PA14_43790 (Putative aldehyde dehydrogenase) in Pseudomonas aeruginosa [A0A0H2Z991]

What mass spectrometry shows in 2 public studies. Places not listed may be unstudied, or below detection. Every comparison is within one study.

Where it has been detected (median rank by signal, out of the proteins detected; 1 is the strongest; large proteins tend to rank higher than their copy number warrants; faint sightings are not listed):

pellicle biofilm; #640 of 1800 (1 study)
cultured cells; #1600 of 3300 (2 studies, 1100 to 2000)

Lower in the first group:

nutrient-replete growth vs 48 h nitrogen starvation — Pseudomonas aeruginosa UCBPP-PA14 cells in MOPS minimal medium — 5.8x (n=4)